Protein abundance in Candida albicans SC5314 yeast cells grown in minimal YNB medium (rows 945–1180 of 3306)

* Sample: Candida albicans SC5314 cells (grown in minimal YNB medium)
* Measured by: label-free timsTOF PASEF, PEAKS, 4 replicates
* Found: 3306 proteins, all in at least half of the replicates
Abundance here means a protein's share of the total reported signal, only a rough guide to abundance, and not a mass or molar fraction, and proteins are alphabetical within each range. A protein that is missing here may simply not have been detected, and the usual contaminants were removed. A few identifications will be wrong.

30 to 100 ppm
symbol	protein_name
AGC1	Amino acid transporter
AIM9	Altered inheritance of mitochondria protein 9, mitochondrial
AIP2	D-lactate dehydrogenase
ALI1	NADH dehydrogenase [ubiquinone] iron-sulfur protein 3, mitochondrial
ALT1	alanine transaminase
ARC18	Actin-related protein 2/3 complex subunit 3
ARG4	Arginosuccinase
ARP4	Actin-related protein 4
ARP7	Actin
ARP9	Arp9p
ASH2	Ash2p
ATF1	Atf1p
ATP16	ATP synthase subunit delta, mitochondrial
ATP17	F1F0 ATP synthase subunit f
BGL2	Glucan 1,3-beta-glucosidase BGL2
BNA5	Kynureninase
BPL1	Biotin--[acetyl-CoA-carboxylase] ligase
CAALFM_C101010WA	NADH dehydrogenase [ubiquinone] iron-sulfur protein 4, mitochondrial
CBF1	Transcriptional regulator CBF1
CDC28	Cyclin-dependent kinase 1
CDC53	Cullin
CHO2	Phosphatidylethanolamine N-methyltransferase
CMK2	Calmodulin-dependent protein kinase
CMP1	Serine/threonine-protein phosphatase
COX2	Cytochrome c oxidase subunit 2
CTN1	Carnitine O-acetyltransferase
DDI1	DNA damage-inducible protein 1
DNM1	Dynamin-related GTPase
DOT5	Thioredoxin peroxidase
DRS1	ATP-dependent RNA helicase DRS1
DUS3	tRNA-dihydrouridine(47) synthase [NAD(P)(+)]
EHT1	Medium-chain fatty acid ethyl ester synthase/esterase
EMP70	Transmembrane 9 superfamily member
ENT3	Ent3p
ETT1	Enhancer of translation termination 1
FAD2	Fad2p
FAT1	Long-chain fatty acid transporter
FCA1	Cytosine deaminase
FET99	Fet99p
FTR1	High-affinity iron permease
FUR1	Uracil phosphoribosyltransferase
GAR1	H/ACA ribonucleoprotein complex subunit
GCN20	Putative AAA family ATPase
GCR3	Nuclear cap-binding protein complex subunit 1
GLY1	low-specificity L-threonine aldolase
GNP1	Amino acid transporter
HGH1	Hgh1p
HIS5	Imidazole acetol-phosphate transaminase
HOM3	Aspartokinase
HRR25	non-specific serine/threonine protein kinase
HTZ1	Histone H2A.Z
HXK1	N-acetylglucosamine kinase 1
IFD3	Ifd3p
INO80	Chromatin-remodeling ATPase INO80
ISN1	IMP-specific 5'-nucleotidase 1
LIG1	tRNA ligase
LSM1	U6 snRNA-associated Sm-like protein LSm1
LTP1	acid phosphatase
MAK21	RNA-binding ribosome biosynthesis protein
MCM3	DNA replication licensing factor MCM3
MDH1-3	Malate dehydrogenase
MET16	Phosphoadenylyl-sulfate reductase (Thioredoxin)
MPP10	U3 small nucleolar ribonucleoprotein protein MPP10
MRP20	Mitochondrial 54S ribosomal protein YmL41
MRPL10	Mitochondrial 54S ribosomal protein YmL10/YmL18
MRPL36	Mitochondrial 54S ribosomal protein YmL36
MSN5	Karyopherin
MYO1	Myosin 1
MYO5	Myosin-5
MZM1	Mitochondrial zinc maintenance protein 1, mitochondrial
NAM7	ATP-dependent RNA helicase
NAN1	Nan1p
NAT10	RNA cytidine acetyltransferase
NCE102	Non-classical export protein 102
NDE1	NADH-ubiquinone reductase (H(+)-translocating)
NIF3	Nif3p
NMD3	60S ribosomal export protein NMD3
NOG2	Nucleolar GTP-binding protein 2
NOP10	H/ACA ribonucleoprotein complex subunit NOP10
NOP12	Nucleolar protein 12
NOP15	rRNA-binding ribosome biosynthesis protein
NOP4	mRNA-binding ribosome biosynthesis protein
NOT5	General negative regulator of transcription subunit
NPL4	Nuclear protein localization protein 4
NPT1	Nicotinate phosphoribosyltransferase
NUC2	Nuc2p
NUO2	NADH-ubiquinone oxidoreductase subunit NUO2
OBPA	Oxysterol-binding protein-like protein OBPa
orf19.10225	Protein phosphatase inhibitor 2
orf19.10298	Monothiol glutaredoxin
orf19.10312	Pyridoxal phosphate homeostasis protein
orf19.10371	Mitochondrial 37S ribosomal protein MRP21
orf19.10385	Sorting nexin 1
orf19.10471	Mitochondrial import inner membrane translocase subunit
orf19.10653	GYF domain-containing protein
orf19.10963	Serine/threonine/tyrosine protein kinase
orf19.11028	PKS_ER domain-containing protein
orf19.11031	PUM-HD domain-containing protein
orf19.11040	Importin N-terminal domain-containing protein
orf19.11067	RanBD1 domain-containing protein
orf19.11094	zf-CHCC domain-containing protein
orf19.11096	Paf1-domain-containing protein
orf19.11165	Karyopherin beta
orf19.11173	Bifunctional fructose-2,6-bisphosphate 2-phosphatase/6-phosphofructo-2-kinase
orf19.11239	Mitochondrial 54S ribosomal protein YmL15
orf19.11291	Methylenetetrahydrofolate dehydrogenase (NAD(+))
orf19.11404	Nucleotidase
orf19.11501	Mitochondrial 37S ribosomal protein RSM7
orf19.11512	Ribosome assembly protein SQT1
orf19.11652	Mitochondrial 37S ribosomal protein MRPS17
orf19.11957	Aldo_ket_red domain-containing protein
orf19.11968	rRNA-processing protein EBP2
orf19.11979	DUF1014-domain-containing protein
orf19.12293	Replication factor A protein 3
orf19.12418	nicotinamide-nucleotide adenylyltransferase
orf19.12628	Mitochondrial 54S ribosomal protein YmL49
orf19.12636	amidase
orf19.12699	Mitochondrial 54S ribosomal protein YmL13
orf19.12914	LsmAD domain-containing protein
orf19.12962	Signal recognition particle subunit SRP72
orf19.12963	NADP-dependent alcohol dehydrogenase
orf19.13057	Ribonuclease H
orf19.13110	D-arabinose 1-dehydrogenase (NAD(P)(+))
orf19.13111	Chromatin-binding transcription coactivator
orf19.13134	CRAL-TRIO domain-containing protein
orf19.13410	RNA-binding domain-containing protein
orf19.13445	PCI domain-containing protein
orf19.13477	Phosphoglycerate mutase
orf19.13487	Aldehyde dehydrogenase
orf19.13554	Protein BFR2
orf19.14096	Signal recognition particle subunit SRP68
orf19.14108	Aldo-keto reductase superfamily protein
orf19.4530.1	AMPK1_CBM domain-containing protein
orf19.5079.1	NADH dehydrogenase [ubiquinone] 1 alpha subcomplex subunit 13
orf19.5194.1	Sepiapterin reductase family protein
orf19.5597.1	ATP synthase subunit epsilon, mitochondrial
orf19.5660.1	ATP synthase subunit e, mitochondrial
orf19.5698	Mitochondrial 54S ribosomal protein MRPL1
orf19.7011	mRNA-binding protein
orf19.7012	Mitochondrial 37S ribosomal protein MRPS16
orf19.7067	RNA polymerase-associated protein Ctr9
orf19.7109	ANK_REP_REGION domain-containing protein
orf19.7116	RNA polymerase-associated protein LEO1
orf19.7160	ANK_REP_REGION domain-containing protein
orf19.7485	Mitochondrial 54S ribosomal protein YmL9
orf19.7499	Nicotinamide-nucleotide adenylyltransferase
orf19.7531	NAD(P)-bd_dom domain-containing protein
orf19.7740	WGS project CCBQ000000000 data, contig 00015
orf19.7917	mRNA stability protein
orf19.8027	Mitochondrial 54S ribosomal protein YmL28
orf19.8131	rRNA (Cytosine-C5-)-methyltransferase
orf19.8169	Chromatin modification protein
orf19.8217	Mitochondrial 54S ribosomal protein YmL17/YmL30
orf19.8229	Aminotran_1_2 domain-containing protein
orf19.8335	Septicolysin
orf19.8372	Methyltransf_11 domain-containing protein
orf19.8482	Mitochondrial 54S ribosomal protein YmL35
orf19.8604	Mitochondrial 37S ribosomal protein MRPS5
orf19.8639	Fe2OG dioxygenase domain-containing protein
orf19.8832	DNA-directed RNA polymerase II core subunit
orf19.8859	Prefoldin subunit 4
orf19.8881	Uncharacterized protein
orf19.8990	WW domain-containing protein
orf19.9198	RRM domain-containing protein
orf19.9255	RNA helicase
orf19.9264	Translation machinery-associated protein 46
orf19.9415	N-acetyltransferase domain-containing protein
orf19.9511	Mitochondrial group I intron splicing factor CCM1
orf19.9542	Membrane protein PTM1
orf19.9612	Allantoicase
orf19.9642	Creatinase/aminopeptidase
orf19.9672	Enoyl reductase (ER) domain-containing protein
orf19.9759	Mitochondrial 54S ribosomal protein YmL7/YmL5
orf19.9762	AB hydrolase-1 domain-containing protein
orf19.9796	ANK_REP_REGION domain-containing protein
orf19.9871	Aspartyl aminopeptidase
orf19.9889	Tricalbin
orf19.9952	Mitochondrial peculiar membrane protein 1
orf19.9964	5'-deoxynucleotidase
PEP1	Type I sorting receptor
PHO85	Cyclin-dependent serine/threonine-protein kinase
PIM1	Lon protease homolog, mitochondrial
PIN3	Pin3p
PIN4	Pin4p
PMR1	Calcium-transporting ATPase
PMT1	Dolichyl-phosphate-mannose--protein mannosyltransferase 1
PNP1	Purine nucleoside phosphorylase
PRE1	Proteasome subunit beta
PRE7	Proteasome core particle subunit beta 6
PRS5	ribose-phosphate diphosphokinase
PWP1	rRNA-processing protein
RFC1	Replication factor C subunit 1
RIB4	6,7-dimethyl-8-ribityllumazine synthase
RIB5	Riboflavin synthase
RKI1	Ribose-5-phosphate isomerase
RPC40	DNA-directed RNA polymerases I and III subunit RPAC1
RPN11	Proteasome regulatory particle lid subunit
RPN13	Proteasome regulatory particle lid subunit
RPN5	Proteasome regulatory particle lid subunit
RPO26	DNA-directed RNA polymerase core subunit
RVS161	Regulator of cytoskeleton and endocytosis RVS161
RVS167	Regulator of cytoskeleton and endocytosis RVS167
SDH7	Succinate dehydrogenase assembly factor 3, mitochondrial
SEC4	Ras-related protein SEC4
SEC61	Protein transport protein SEC61 subunit alpha
SEC63	Protein-transporting protein
SEP7	Septation protein 7
SKI3	SKI complex subunit tetratricopeptide repeat protein
SOD3	Superoxide dismutase
SPF1	Ion-transporting P-type ATPase
TIF35	Eukaryotic translation initiation factor 3 subunit G
TIM10	Mitochondrial import inner membrane translocase subunit TIM10
TMP1	Thymidylate synthase
TOM40	Translocase of outer membrane 40 kDa subunit
TPK2	cAMP-dependent protein kinase catalytic subunit
TRM1	tRNA (guanine(26)-N(2))-dimethyltransferase
TRM5	tRNA (guanine(37)-N(1))-methyltransferase
TRM61	tRNA (adenine(58)-N(1))-methyltransferase catalytic subunit TRM61
TRM82	tRNA (guanine-N(7)-)-methyltransferase non-catalytic subunit TRM82
UBC2	Ubiquitin-conjugating enzyme E2 2
URA3	Orotidine 5'-phosphate decarboxylase
URA5	orotate phosphoribosyltransferase
URA6	Uridylate kinase
URE2	Protein URE2
UTR2	Crh-like protein UTR2
VTI1	V-SNARE protein
XKS1	Xylulokinase
YBP1	CAP1-binding-protein
YCK2	Serine/threonine protein kinase
YML6	Mitochondrial 54S ribosomal protein YmL6
YPD1	Phosphorelay intermediate protein YPD1
YPT1	Rab family GTPase
YSA1	ADP-ribose diphosphatase
YTH1	mRNA 3'-end-processing protein YTH1
ZCF21	
ZRT2	Low-affinity Zn(2+) transporter